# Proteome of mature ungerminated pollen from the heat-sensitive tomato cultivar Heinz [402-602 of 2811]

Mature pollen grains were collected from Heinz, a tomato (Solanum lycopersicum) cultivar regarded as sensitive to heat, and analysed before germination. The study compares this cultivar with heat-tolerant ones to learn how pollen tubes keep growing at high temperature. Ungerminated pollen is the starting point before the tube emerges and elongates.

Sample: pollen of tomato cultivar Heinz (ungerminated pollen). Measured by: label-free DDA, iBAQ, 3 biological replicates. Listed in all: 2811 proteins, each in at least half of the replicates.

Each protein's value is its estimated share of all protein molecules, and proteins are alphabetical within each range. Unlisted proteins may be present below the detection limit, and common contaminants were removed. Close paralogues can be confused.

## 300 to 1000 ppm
- A0A1U8E9I6 (Solyc10g078690.3.1 Outer envelope pore protein 16-3, chloroplastic/mitochondrial (AHRD V3.3 *** A0A1U8E9I6_CAPAN),Pfam:PF02466) from Capsicum annuum
- A0A1U8FYL3 (Solyc03g019720.5.1 Gamma carbonic anhydrase-like 2, mitochondrial (AHRD V3.11 *** tr) from Capsicum annuum
- A0A2G2WFW0 (Solyc07g066630.4.1 Peroxisomal 2,4-dienoyl-CoA reductase (AHRD V3.3 *** A0A2G2WFW0_CAPBA),Pfam:PF13561) from Capsicum baccatum
- A0A2G2WJF0 (Solyc06g050770.3.1 Alpha-soluble NSF attachment protein (AHRD V3.3 *** A0A2G2WJF0_CAPBA),Pfam:PF14938) from Capsicum baccatum
- A0A2G2Z3N6 (Solyc07g054640.1.1 External alternative NAD(P)H-ubiquinone oxidoreductase B1, mitochondrial (AHRD V3.3 *** A0A2G2Z3N6_CAPAN)) from Capsicum annuum
- A0A2G3B0E0 (Solyc11g008680.2.1 Acyl-[acyl-carrier-protein] desaturase (AHRD V3.3 *** A0A2G3B0E0_CAPCH))
- A0A2G3BVT0 (Solyc01g109580.5.1 Adenylyl cyclase-associated protein (AHRD V3.11 *** tr)
- A0A2G3CCI9 (Solyc06g084180.3.1 Major pollen allergen Ole e 6 (AHRD V3.3 *** A0A2G3CCI9_CAPCH))
- A0A2G3CF74 (Solyc04g008280.2.1 4-hydroxy-4-methyl-2-oxoglutarate aldolase (AHRD V3.3 *-* A0A2G3CF74_CAPCH))
- A0A2G3CIX4 (Solyc05g055730.4.1 Methylenetetrahydrofolate reductase (AHRD V3.3 *** A0A2G3CIX4_CAPCH))
- A0A2G3CMP8 (Solyc04g071140.3.1 Serine decarboxylase (AHRD V3.3 *** A0A2G3CMP8_CAPCH))
- A0A2G3CQF5 (Solyc12g089310.2.1 Tubulin beta chain (AHRD V3.3 *** A0A2G3CQF5_CAPCH))
- A0A2G3CUD9 (Solyc03g096000.3.1 Clathrin heavy chain (AHRD V3.3 *** A0A2G3CUD9_CAPCH))
- A0A2I0X0J2 (Solyc06g071880.4.1 60S ribosomal protein L17 (AHRD V3.3 *** A0A2I0X0J2_9ASPA)) from Dendrobium catenatum
- A0A2K3L7L1 (Solyc09g065830.4.1 NADH dehydrogenase (AHRD V3.3 *** A0A2K3L7L1_TRIPR),Pfam:PF01257) from Trifolium pratense
- A0A2P4M3N9 (Solyc01g081588.1.1 Non-specific lipid-transfer protein (AHRD V3.3 *** A0A2P4M3N9_QUESU))
- A0A2U1Q2I1 (Solyc05g005510.3.1 Nucleic acid-binding, OB-fold protein (AHRD V3.3 *** A0A2U1Q2I1_ARTAN)) from Artemisia annua
- ADH3 (Solyc09g064370.4.1 S-(hydroxymethyl)glutathione dehydrogenase (AHRD V3.3 *** E9ND18_SOLHA)) from Solanum lycopersicum
- At2g47710 (Solyc12g099520.3.1 Adenine nucleotide alpha hydrolases-like superfamily protein (AHRD V3.3 *** O82240_ARATH)) from Arabidopsis thaliana
- At3g22850 (Solyc09g082780.3.1 Aluminum induced protein with YGL and LRDR motifs (AHRD V3.3 *** Q9LIL3_ARATH)) from Arabidopsis thaliana
- BADH (Aminoaldehyde dehydrogenase BADH) from Spinacia oleracea
- BVC80_1667g68 (Solyc11g012080.2.1 Mitochondrial pyruvate carrier (AHRD V3.3 *** A0A200RBJ0_9MAGN)) from Macleaya cordata
- BVC80_521g159 (Solyc10g050470.3.1 Leucine-rich repeat (AHRD V3.3 *-* A0A200R9L9_9MAGN)) from Macleaya cordata
- BVC80_9023g37 (Solyc02g087300.1.1 WD40 repeat (AHRD V3.3 *** A0A200QV31_9MAGN)) from Macleaya cordata
- CFOL_v3_01461 (Solyc08g007940.4.1 LIM domain-containing protein (AHRD V3.3 *** A0A1Q3AQI7_CEPFO)) from Cephalotus follicularis
- CFOL_v3_19941 (Solyc05g049870.3.1 LIM domain-containing protein (AHRD V3.3 *** A0A1Q3C877_CEPFO)) from Cephalotus follicularis
- CQW23_05256 (Solyc02g092450.3.1 Calcium-transporting ATPase (AHRD V3.3 *** A0A2G2XH12_CAPBA)) from Capsicum baccatum
- CQW23_08109 (Solyc03g097800.5.1 V-type proton ATPase subunit C (AHRD V3.11 *** tr) from Capsicum baccatum
- CQW23_20366 (Solyc01g102940.3.1 Methionine S-methyltransferase (AHRD V3.3 *** A0A2G2W8J7_CAPBA)) from Capsicum baccatum
- CQW23_20550 (Solyc01g106430.3.1 Inorganic pyrophosphatase (AHRD V3.3 *** A0A2G2W8Z5_CAPBA)) from Capsicum baccatum
- CQW23_30123 (Solyc02g080810.3.1 Aminomethyltransferase (AHRD V3.3 *** A0A2G2VBG4_CAPBA)) from Capsicum baccatum
- CTI12_AA047330 (Solyc03g082660.3.1 Major facilitator superfamily protein (AHRD V3.3 *** A0A2U1QCK3_ARTAN)) from Artemisia annua
- CTI12_AA228580 (Solyc08g075870.3.1 S-adenosyl-L-methionine-dependent methyltransferases superfamily protein (AHRD V3.3 *** A0A2U1NU97_ARTAN)) from Artemisia annua
- CTI12_AA311360 (Solyc01g091410.3.1 Alpha/beta-Hydrolases superfamily protein (AHRD V3.3 *** A0A2U1N3W1_ARTAN)) from Artemisia annua
- CTI12_AA321160 (Solyc06g036350.3.1 NADH-ubiquinone oxidoreductase-related protein (AHRD V3.3 *** A0A2U1N0L6_ARTAN)) from Artemisia annua
- CTI12_AA479070 (Solyc03g097470.3.1 3-oxoacyl-[acyl-carrier-protein] synthase 3 (AHRD V3.3 *** A0A2U1LL37_ARTAN)) from Artemisia annua
- CYS6 (Solyc01g009020.5.1 Cysteine proteinase inhibitor (AHRD V3.11 *** tr) from Nicotiana tabacum
- CYTC1 (Solyc11g042420.2.1 Cytochrome c (AHRD V3.3 *-* A0A314KZN8_NICAT)) from Nicotiana attenuata
- EUTSA_v10008751mg (Solyc06g074300.4.1 Ribosomal protein (AHRD V3.3 *** V4KXL5_EUTSA)) from Eutrema salsugineum
- G5DW32 (Solyc08g006510.3.1 Rossmann-fold NAD(P)-binding domain-containing protein (AHRD V3.3 *** G5DW32_SILLA)) from Silene latifolia
- GLOIN_2v1874063 (Solyc06g081980.1.1 Pyridoxal 5-phosphate synthase pdxS subunit (AHRD V3.3 *** U9T0K3_RHIID)) from Rhizophagus irregularis
- K4BZA6 (Solyc05g018520.3.1 NADH-cytochrome b5 reductase (AHRD V3.3 *** K4BZA6_SOLLC))
- K4CFM5 (Solyc07g053280.4.1 Ketol-acid reductoisomerase (AHRD V3.3 *** K4CFM5_SOLLC))
- L195_g000180 (Solyc06g060080.3.1 Mitochondrial ATP synthase subunit (AHRD V3.11 *** tr) from Trifolium pratense
- LOC100284269 (Solyc07g064800.3.1 Dihydrolipoyllysine-residue succinyltransferase component of 2-oxoglutarate dehydrogenase complex (AHRD V3.3 *** B6TRW8_MAIZE)) from Zea mays
- LOC104237697 (Solyc02g021420.3.1 villin-4-like (AHRD V3.3 *** A0A1U7XDQ7_NICSY)) from Nicotiana sylvestris
- LOC107817175 (Solyc11g013260.3.1 Prohibitin (AHRD V3.3 *** O04361_TOBAC)) from Nicotiana tabacum
- MA16_Dca021642 (Solyc10g081030.3.1 Nascent polypeptide-associated complex subunit alpha-like protein (AHRD V3.3 *** A0A2I0WF00_9ASPA)) from Dendrobium catenatum
- mMDH (Solyc07g062650.4.1 Malate dehydrogenase (AHRD V3.3 *** Q645N1_SOLLC)) from Solanum lycopersicum
- MP_TR21866_c0_g1_i1_g.61898 (Solyc04g072130.2.1 Programmed cell death protein 4 (AHRD V3.3 *** A0A1J3JH10_NOCCA)) from Noccaea caerulescens
- nuoB (Solyc11g070030.2.1 NADH-quinone oxidoreductase subunit B (AHRD V3.3 *** A0A1V9H215_9XANT)) from Xanthomonas phaseoli
- PP2A (Solyc05g009600.4.1 Protein phosphatase 2A regulatory subunit A (AHRD V3.3 *** C0L8B0_BETPN)) from Betula pendula
- Q7XXS3 (Solyc10g047650.4.1 CHCH domain containing protein, expressed (AHRD V3.11 *** tr) from Oryza sativa
- Q8W4V7 (Solyc01g111510.3.1 Ascorbate peroxidase (AHRD V3.3 *** Q8W4V7_CAPAN)) from Capsicum annuum
- Q9XJ31 (Solyc01g110290.3.1 Squalene synthase (AHRD V3.3 *** Q9XJ31_SOLTU),Pfam:PF00494) from Solanum lycopersicum
- rac3 (Solyc02g062020.3.1 Rac-like GTP binding protein (AHRD V3.3 *** Q9S821_PHYPA)) from Physcomitrium patens
- Solyc00g094530.1.1NADH-ubiquinoneoxidore (Solyc00g094530.1.1 NADH-ubiquinone oxidoreductase chain.1)
- Solyc01g090750.3.1T-complexprotein.1 (Solyc01g090750.3.1 T-complex protein.1)
- Solyc01g105710.3.1FK506bindingprotein12 (Solyc01g105710.3.1 FK506 binding protein 12)
- Solyc01g109660.2.1meloidogyne-inducedgia (Solyc01g109660.2.1 meloidogyne-induced giant cell protein DB275)
- Solyc01g110390.2.1NADHdehydrogenase[ubiq (Solyc01g110390.2.1 NADH dehydrogenase [ubiquinone].1)
- Solyc01g111450.3.1LEY14339proteasome (Solyc01g111450.3.1 LEY14339 proteasome, alpha subunit)
- Solyc02g067150.5.1glycine-richproteinChr
- Solyc02g067740.4.1beta-galactosidase(AHR (Solyc02g067740.4.1 beta-galactosidase (AHRD V3.3 *** AT3G27930.1))
- Solyc02g078430.3.1defensin-likeprotein(A (Solyc02g078430.3.1 defensin-like protein (AHRD V3.3 *-* AT4G21720.3))
- Solyc02g085790.3.1T-complexprotein.1 (Solyc02g085790.3.1 T-complex protein.1)
- Solyc02g087240.4.1NADHdehydrogenase[ubiq (Solyc02g087240.4.1 NADH dehydrogenase [ubiquinone] flavoprotein 1, mitochondrial (AHRD V3.3 *** A0A2G3D9C7_CAPCH))
- Solyc02g093680.3.1succinatedehydrogenase (Solyc02g093680.3.1 succinate dehydrogenase)
- Solyc03g111310.3.1Snf1-relatedproteinkin (Solyc03g111310.3.1 Snf1-related protein kinase regulatory subunit gamma.1)
- Solyc04g014760.3.1RhoGDP-dissociationinh (Solyc04g014760.3.1 Rho GDP-dissociation inhibitor.1)
- Solyc04g082640.3.1innermembranelocalized (Solyc04g082640.3.1 inner membrane localized protein (AHRD V3.3 *-* AT1G42960.1))
- Solyc05g026540.3.1transmembraneprotein(P (Solyc05g026540.3.1 transmembrane protein (Protein of unknown function DUF2359%2C transmembrane) (AHRD V3.3 *** AT1G23170.2))
- Solyc05g046390.3.1neuronalacetylcholiner (Solyc05g046390.3.1 neuronal acetylcholine receptor subunit alpha-5 (AHRD V3.3 *** AT2G31490.1))
- Solyc05g056310.3.1T-complexprotein.1 (Solyc05g056310.3.1 T-complex protein.1)
- Solyc06g067940.4.1Cytochromecoxidasesubu (Solyc06g067940.4.1 Cytochrome c oxidase subunit 5b-1, mitochondrial (AHRD V3.3 *** A0A2G3C921_CAPCH))
- Solyc06g073790.3.140SribosomalproteinS.1 (Solyc06g073790.3.1 40S ribosomal protein S.1)
- Solyc06g076020.3.1heatshockprotein70kD (Solyc06g076020.3.1 heat shock protein 70 kD)
- Solyc07g065740.3.1transmembraneprotein(D (Solyc07g065740.3.1 transmembrane protein (DUF872) (AHRD V3.3 *** AT3G29170.2))
- Solyc08g065220.3.1glycinedecarboxylasep- (Solyc08g065220.3.1 glycine decarboxylase p-protein)
- Solyc09g091170.4.1NADHdehydrogenase[ubiq (Solyc09g091170.4.1 NADH dehydrogenase [ubiquinone].1)
- Solyc09g092380.3.1S-adenosyl-l-homocyste (Solyc09g092380.3.1 S-adenosyl-l-homocysteine hydrolase)
- Solyc10g006290.3.1constitutiveplastid-li (Solyc10g006290.3.1 constitutive plastid-lipid associated protein)
- Solyc10g076360.1.1PR.1 (Solyc10g076360.1.1 PR.1)
- Solyc10g078960.2.160SribosomalproteinL.1 (Solyc10g078960.2.1 60S ribosomal protein L.1)
- Solyc11g011340.2.1cultivarRioGrandeELI3 (Solyc11g011340.2.1 cultivar Rio Grande ELI3)
- T459_02614 (Solyc01g088020.3.1 Protein transport protein SEC31-like protein B (AHRD V3.3 *** A0A2G3AKI6_CAPAN)) from Capsicum annuum
- T459_04818 (Solyc02g067930.3.1 Glycerol-3-phosphate dehydrogenase) from Capsicum annuum
- T459_13918 (Solyc04g011500.3.1 Actin (AHRD V3.3 *** A0A1U8GLU9_CAPAN)) from Capsicum annuum
- T459_15891 (Solyc06g007930.3.1 Cytochrome b5 (AHRD V3.3 *** A0A1U8GY41_CAPAN)) from Capsicum annuum
- T459_17932 (Solyc06g072740.1.1 Inositol-tetrakisphosphate 1-kinase (AHRD V3.3 *** A0A1U8H3S2_CAPAN)) from Capsicum annuum
- T459_19196 (Solyc07g016200.3.1 Proteasome subunit beta (AHRD V3.3 *** A0A1U8EZ62_CAPAN)) from Capsicum annuum
- T459_20866 (Solyc07g065170.3.1 40S ribosomal protein S8 (AHRD V3.3 *** A0A2G2Z5W1_CAPAN)) from Capsicum annuum
- T459_25211 (Solyc10g054880.3.1 Translocon-associated protein subunit alpha (AHRD V3.3 *** A0A2G2YK39_CAPAN)) from Capsicum annuum
- T459_26271 (Solyc10g081920.2.1 Coatomer subunit beta (AHRD V3.3 *** A0A1U8EI71_CAPAN)) from Capsicum annuum
- T459_29844 (Solyc11g006070.3.1 Peptidyl-prolyl cis-trans isomerase (AHRD V3.3 *** A0A1U8EU36_CAPAN)) from Capsicum annuum
- T459_35114 (Solyc03g098795.1.1 Proteinase inhibitor type-2 (AHRD V3.3 *** A0A2G2XU31_CAPAN)) from Capsicum annuum
- TAL (Solyc11g033288.1.1 Transaldolase (AHRD V3.3 *** Q7XJH9_SOLLC)) from Solanum lycopersicum

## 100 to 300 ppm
- 25502102 (Solyc08g081520.1.1 Plant/F1M20-13 protein (AHRD V3.3 *** A0A072TUL8_MEDTR)) from Medicago truncatula
- A0A088DA02 (Solyc04g026030.3.1 Spermidine synthase (AHRD V3.3 *** A0A088DA02_CAPAN),Pfam:PF01564) from Capsicum annuum
- A0A0A0S3B2 (Solyc10g049620.2.1 Progesterone 5-beta-reductase 4 (AHRD V3.3 *** A0A0A0S3B2_CATRO)) from Catharanthus roseus
- A0A0V0HS34 (Solyc10g077030.2.1 Proteasome subunit alpha type (AHRD V3.3 *** A0A0V0HS34_SOLCH)) from Solanum lycopersicum
- A0A1S3YLC5 (Solyc10g007290.4.1 phosphoenolpyruvate carboxylase (AHRD V3.3 *** A0A1S3YLC5_TOBAC))
- A0A1U6JVN3 (Solyc09g083410.4.1 N-carbamoyl-L-amino-acid hydrolase (AHRD V3.3 *** A0A1U6JVN3_9BACI))
- A0A1U8GCA8 (Solyc08g082755.1.1 Mitochondrial pyruvate carrier (AHRD V3.3 *** A0A1U8GCA8_CAPAN)) from Capsicum annuum
- A0A2G2WKJ7 (Solyc02g070650.2.1 60S ribosomal protein L18a (AHRD V3.3 *** A0A2G2WKJ7_CAPBA)) from Capsicum baccatum
- A0A2G2X542 (Solyc03g058450.4.1 Glucan endo-1,3-beta-glucosidase 8 (AHRD V3.3 *** A0A2G2X542_CAPBA)) from Capsicum baccatum
- A0A2G3ARK2 (Solyc00g500260.1.1 Cytochrome b (AHRD V3.3 *-* A0A2G3ARK2_CAPCH))
- A0A2G3B580 (Solyc12g099100.2.1 Dihydrolipoyl dehydrogenase (AHRD V3.3 *** A0A2G3B580_CAPCH))
- A0A2G3BBI0 (Solyc11g069150.3.1 Proteasome subunit beta (AHRD V3.3 *** A0A2G3BBI0_CAPCH))
- A0A2G3BNP7 (Solyc12g007170.4.1 Glyoxysomal fatty acid beta-oxidation multifunctional protein MFP-a (AHRD V3.11 *** tr)
- A0A2G3BPQ3 (Solyc08g007390.3.1 Vesicle-associated protein 1-1 (AHRD V3.11 *** tr)
- A0A2G3BXD8 (Solyc07g005560.3.1 Eukaryotic translation initiation factor 5A (AHRD V3.3 *** A0A2G3BXD8_CAPCH))
- A0A2G3C0C2 (Solyc07g049600.4.1 Fimbrin-5 (AHRD V3.3 *** A0A2G3C0C2_CAPCH))
- A0A2G3C5Z8 (Solyc06g035970.3.1 Tubulin beta chain (AHRD V3.3 *** A0A2G3C5Z8_CAPCH))
- A0A2G3C9U0 (Solyc06g071020.3.1 Pectate lyase (AHRD V3.3 *** A0A2G3C9U0_CAPCH))
- A0A2G3CMH8 (Solyc11g022540.3.1 Transmembrane 9 superfamily member (AHRD V3.3 *** A0A2G3CMH8_CAPCH))
- A0A2G3CUB7 (Solyc03g096360.5.1 60S ribosomal protein L35a-3 (AHRD V3.11 *** tr)
- A0A2G3DFN0 (Solyc01g010700.3.1 SNF1-related protein kinase regulatory subunit gamma-1-like (AHRD V3.3 *** A0A2G3DFN0_CAPCH))
- A0A2U1QDH2 (Solyc10g008190.3.1 Nucleic acid-binding, OB-fold (AHRD V3.3 *-* A0A2U1QDH2_ARTAN)) from Artemisia annua
- At1g65820 (Solyc02g081430.3.1 Microsomal glutathione s-transferase (AHRD V3.3 *** F4IBK9_ARATH)) from Arabidopsis thaliana
- At3g19340 (Solyc10g007530.2.1 Aminopeptidase (DUF3754) (AHRD V3.3 *** Q8RWC3_ARATH)) from Arabidopsis thaliana
- At4g08230 (Solyc11g013100.2.1 Glycine-rich protein (AHRD V3.3 *** Q8VY68_ARATH)) from Arabidopsis thaliana
- At5g20060 (Solyc12g006870.2.1 Alpha/beta-Hydrolases superfamily protein (AHRD V3.3 *** Q8L9X1_ARATH)) from Arabidopsis thaliana
- AXF42_Ash001119 (Solyc11g013860.1.1 GDSL esterase/lipase (AHRD V3.3 *-* A0A2I0AU41_9ASPA)) from Apostasia shenzhenica
- BVC80_277g21 (Solyc11g073200.2.1 11-S seed storage protein (AHRD V3.3 *** A0A200Q154_9MAGN)) from Macleaya cordata
- BVC80_8687g9 (Solyc10g008140.3.1 Prohibitin (AHRD V3.3 *** A0A200QL97_9MAGN)) from Macleaya cordata
- BVC80_9069g23 (Solyc12g043120.2.1 Heat shock protein 70 family (AHRD V3.3 *** A0A200PNX6_9MAGN)) from Macleaya cordata
- BVC80_9099g129 (Solyc09g090590.4.1 Caleosin (AHRD V3.3 *** A0A200PVT7_9MAGN)) from Macleaya cordata
- CHLRE_10g439150v5 (Solyc01g099760.4.1 26S proteasome regulatory subunit (AHRD V3.11 *** tr) from Chlamydomonas reinhardtii
- CQW23_00635 (Solyc08g076990.3.1 Acetylornithine deacetylase (AHRD V3.3 *** A0A2G2XLB1_CAPBA)) from Capsicum baccatum
- CQW23_01435 (Solyc01g110120.3.1 V-type proton ATPase subunit a (AHRD V3.3 *** A0A2G2XNJ6_CAPBA)) from Capsicum baccatum
- CQW23_03316 (Solyc02g063490.3.1 Malate dehydrogenase (AHRD V3.3 *** A0A2G2XBH7_CAPBA)) from Capsicum baccatum
- CQW23_05319 (Solyc02g091870.3.1 Tubulin alpha chain (AHRD V3.3 *** A0A2G2XH54_CAPBA)) from Capsicum baccatum
- CQW23_10014 (Solyc04g058070.3.1 UDP-sugar pyrophosphorylase (AHRD V3.3 *** A0A2G2WYE7_CAPBA)) from Capsicum baccatum
- CQW23_10163 (Solyc11g017250.2.1 Dihydrolipoamide acetyltransferase component of pyruvate dehydrogenase complex (AHRD V3.3 *** A0A2G2WYT7_CAPBA)) from Capsicum baccatum
- CQW23_14933 (Solyc06g065830.3.1 Transmembrane 9 superfamily member (AHRD V3.3 *** A0A2G2WKJ8_CAPBA)) from Capsicum baccatum
- CQW23_16393 (Solyc07g005600.4.1 Transmembrane 9 superfamily member (AHRD V3.3 *** A0A2G2WAT2_CAPBA)) from Capsicum baccatum
- CQW23_18426 (Solyc08g008310.3.1 Long chain acyl-CoA synthetase 2 (AHRD V3.3 *** A0A2G2W2V7_CAPBA)) from Capsicum baccatum
- CQW23_19240 (Solyc08g016510.3.1 Proteasome subunit alpha type (AHRD V3.3 *** A0A2G2W582_CAPBA)) from Capsicum baccatum
- CQW23_22133 (Solyc09g073000.3.1 Elongation factor Tu (AHRD V3.3 *** A0A2G2VZZ7_CAPBA)) from Capsicum baccatum
- CQW23_22437 (Solyc03g095840.3.1 Eukaryotic translation initiation factor 2 subunit alpha (AHRD V3.3 *** A0A2G2W0V8_CAPBA)) from Capsicum baccatum
- CQW23_29524 (Solyc12g099440.3.1 Glyoxysomal fatty acid beta-oxidation multifunctional protein MFP-a (AHRD V3.3 *** A0A2G2VJQ0_CAPBA)) from Capsicum baccatum
- CQW23_29634 (Solyc09g055250.3.1 Reticulon-like protein (AHRD V3.3 *** A0A2G2VCR3_CAPBA)) from Capsicum baccatum
- CT0861_04902 (Solyc03g080050.3.1 Stomatin family protein (SPFH domain/Band 7 family protein) (AHRD V3.3 *** A0A166USA6_9PEZI)) from Colletotrichum tofieldiae
- CTI12_AA295300 (Solyc03g006680.3.1 Adenine nucleotide alpha hydrolases-like superfamily protein (AHRD V3.3 *** A0A2U1N8C2_ARTAN)) from Artemisia annua
- CTI12_AA304800 (Solyc03g118100.4.1 NAD(P)-binding Rossmann-fold superfamily protein (AHRD V3.3 *** A0A2U1N555_ARTAN)) from Artemisia annua
- CTI12_AA433920 (Solyc08g082920.3.1 ORMDL-like protein (AHRD V3.3 *** A0A2U1LZK9_ARTAN)) from Artemisia annua
- CTI12_AA505910 (Solyc02g082750.4.1 Phosphoinositide phosphatase family protein (AHRD V3.3 *** A0A2U1LC37_ARTAN)) from Artemisia annua
- eIF5A2 (Solyc12g010060.2.1 Eukaryotic translation initiation factor 5A (AHRD V3.3 *** Q6S021_CAPAN)) from Capsicum annuum
- G5DWW7 (Solyc02g062600.3.1 GAMMA carbonic anhydrase (AHRD V3.3 *** G5DWW7_SILLA)) from Silene latifolia
- GLOIN_2v1855778 (Solyc11g072880.2.1 Calcium-transporting ATPase (AHRD V3.3 *** U9T0G4_RHIID)) from Rhizophagus irregularis
- GR1 (Solyc09g091840.4.1 Glutathione reductase (AHRD V3.3 *** A0A2H4ZA20_LYCCN)) from Lycium chinense
- H6VUT0 (Solyc07g062570.3.1 Ubiquitin-conjugating enzyme (AHRD V3.3 *** H6VUT0_9FABA)) from Ammopiptanthus mongolicus
- L195_g003263 (Solyc03g119090.3.1 Transducin/WD40 repeat protein (AHRD V3.3 *** A0A2K3NUS3_TRIPR)) from Trifolium pratense
- L195_g011490 (Solyc05g006080.1.1 Oligosaccharyltransferase complex subunit OSTC-like (AHRD V3.3 *** A0A2K3PHN5_TRIPR)) from Trifolium pratense
- L195_g014195 (Solyc07g026770.3.1 ATP synthase subunit G mitochondrial-like (AHRD V3.3 *** A0A2K3PQ81_TRIPR)) from Trifolium pratense
- L195_g019329 (Solyc01g106210.3.1 Heat shock protein 70 kDa (AHRD V3.3 *** A0A2K3MZA1_TRIPR)) from Trifolium pratense
- LOC100280624 (Solyc12g005080.2.1 Dihydrolipoyllysine-residue succinyltransferase component of 2-oxoglutarate dehydrogenase complex (AHRD V3.3 *** B6TFG5_MAIZE)) from Zea mays
- LOC109005208 (Solyc08g006650.3.1 ER membrane protein complex subunit 4-like (AHRD V3.3 *** A0A2I4G6N1_9ROSI)) from Juglans regia
- LOC109009759 (Solyc12g043000.3.1 Coatomer subunit beta (AHRD V3.3 *** A0A2I4GPU3_9ROSI)) from Juglans regia
- MAP2A (Solyc06g082090.4.1 Methionine aminopeptidase 2A (AHRD V3.3 *** A0A2I0WVF2_9ASPA)) from Dendrobium catenatum
- Q10MS3 (Solyc01g006980.4.1 Malonyl CoA-acyl carrier protein transacylase containing protein, expressed (AHRD V3.3 *** Q10MS3_ORYSJ)) from Oryza sativa
- rf2 (Solyc05g005700.4.1 Aldehyde dehydrogenase (AHRD V3.3 *** Q43274_MAIZE)) from Zea mays
- RPA (Solyc06g069180.3.1 Phosphatase 2A regulatory A subunit (AHRD V3.3 *** Q9S7C5_ORYSA)) from Oryza sativa
- Solyc01g022750.3.1NADHdehydrogenase[ubiq (Solyc01g022750.3.1 NADH dehydrogenase [ubiquinone].1)
- Solyc01g088080.3.1T-complexprotein.1 (Solyc01g088080.3.1 T-complex protein.1)
- Solyc02g072130.3.1Proteintransportprotei (Solyc02g072130.3.1 Protein transport protein Sec.1)
- Solyc02g092000.3.1transmembraneprotein(A (Solyc02g092000.3.1 transmembrane protein (AHRD V3.3 *** AT3G49720.3))
- Solyc02g093900.3.1Cytochrome.1 (Solyc02g093900.3.1 Cytochrome .1)
- Solyc04g009200.3.1glutamate1-semialdehyd (Solyc04g009200.3.1 glutamate 1-semialdehyde 2,1-aminomutase)
- Solyc05g012570.3.1proteinqua.1 (Solyc05g012570.3.1 protein qua.1)
- Solyc05g013990.3.1T-complexprotein.1 (Solyc05g013990.3.1 T-complex protein.1)
- Solyc06g074820.3.1tonoplastintrinsicprot (Solyc06g074820.3.1 tonoplast intrinsic protein 1.1)
- Solyc07g062970.3.1proteinphosphatase2C (Solyc07g062970.3.1 protein phosphatase 2C)
- Solyc08g007200.4.1Vesicle-associatedprot (Solyc08g007200.4.1 Vesicle-associated protein 2.1)
- Solyc08g016750.3.1Pyruvatedehydrogenase. (Solyc08g016750.3.1 Pyruvate dehydrogenase .1)
- Solyc09g018790.3.1Succinicsemialdehydere (Solyc09g018790.3.1 Succinic semialdehyde reductase isofom1)
- Solyc09g066100.3.1Histone.1 (Solyc09g066100.3.1 Histone .1)
- Solyc10g085920.3.1UDP-glucuronicaciddeca (Solyc10g085920.3.1 UDP-glucuronic acid decarboxylase.1)
- Solyc11g007020.2.1mevalonatedisphosphate (Solyc11g007020.2.1 mevalonate disphosphate decarboxylase)
- Solyc11g039840.2.1Cytochromeb-.1 (Solyc11g039840.2.1 Cytochrome b-.1)
- Solyc12g035710.2.1DUF.1 (Solyc12g035710.2.1 DUF.1)
- Solyc12g096000.2.1RNAhelicaseDEAD41 (Solyc12g096000.2.1 RNA helicase DEAD41)
- Solyc12g099990.2.1Calmodulin5 (Solyc12g099990.2.1 Calmodulin 5)
- T459_02926 (Solyc01g067730.3.1 Acyl carrier protein (AHRD V3.3 *** A0A1U8EET6_CAPAN)) from Capsicum annuum
- T459_06029 (Solyc02g081700.1.1 Proteasome subunit alpha type (AHRD V3.3 *** A0A1U8FNG0_CAPAN)) from Capsicum annuum
- T459_08047 (Solyc09g082060.3.1 Cysteine synthase (AHRD V3.3 *** A0A1U8GCP9_CAPAN)) from Capsicum annuum
- T459_10564 (Solyc03g117150.3.1 Plasma membrane ATPase (AHRD V3.3 *** A0A2G3A2L5_CAPAN)) from Capsicum annuum
- T459_10712 (Solyc03g118650.3.1 Aldose 1-epimerase (AHRD V3.3 *** A0A2G3A308_CAPAN)) from Capsicum annuum
- T459_11659 (Solyc03g034180.3.1 14-3-3-like protein (AHRD V3.3 *** A0A1U8F4U6_CAPAN)) from Capsicum annuum
- T459_11749 (Solyc03g034080.5.1 Acidic leucine-rich nuclear phosphoprotein 32-related protein (AHRD V3.11 *-* tr) from Capsicum annuum
- T459_12003 (Solyc11g013440.2.1 Eukaryotic translation initiation factor 3 subunit F (AHRD V3.3 *** A0A1U8GMA9_CAPAN)) from Capsicum annuum
- T459_13695 (Solyc04g016360.3.1 S-formylglutathione hydrolase (AHRD V3.3 *** A0A2G2ZFA7_CAPAN)) from Capsicum annuum
- T459_17415 (Solyc06g066410.3.1 Profilin (AHRD V3.3 *** A0A1U8H559_CAPAN)) from Capsicum annuum
- T459_17651 (Solyc06g069530.3.1 Biotin carboxyl carrier protein of acetyl-CoA carboxylase (AHRD V3.3 *** A0A1U8FI08_CAPAN)) from Capsicum annuum
- T459_17863 (Solyc06g072120.3.1 40S ribosomal protein SA (AHRD V3.3 *** A0A1U8H4B1_CAPAN)) from Capsicum annuum
- T459_21042 (Solyc07g066610.3.1 Phosphoglycerate kinase (AHRD V3.3 *** A0A2G2Z688_CAPAN)) from Capsicum annuum
- T459_21592 (Solyc08g062630.3.1 Aminopeptidase (AHRD V3.3 *** A0A1U8DRZ6_CAPAN)) from Capsicum annuum
- T459_23141 (Solyc09g013080.3.1 Acetyl-coenzyme A carboxylase carboxyl transferase subunit alpha (AHRD V3.3 *** B5LAS6_CAPAN)) from Capsicum annuum
- T459_26413 (Solyc10g080970.2.1 Bifunctional protein FolD 2 (AHRD V3.3 *** A0A1U8EB53_CAPAN)) from Capsicum annuum
- T459_30608 (Solyc12g056450.2.1 3-hydroxy-3-methylglutaryl coenzyme A synthase (AHRD V3.3 *** A0A1U8F7M5_CAPAN)) from Capsicum annuum